Glycine max LOC100798975, Aldose 1-epimerase

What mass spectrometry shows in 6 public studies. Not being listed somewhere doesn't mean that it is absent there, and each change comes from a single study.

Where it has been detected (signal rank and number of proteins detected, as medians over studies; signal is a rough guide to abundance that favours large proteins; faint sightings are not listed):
- radicle	#770 of 3100 (1 study)
- alternative protein food	#1000 of 4300 (1 study)
- root	#1500 of 5500 (1 study)
- seed	#1500 of 3500 (1 study)
- leaf	#2100 of 4500 (2 studies, 1100 to 3100)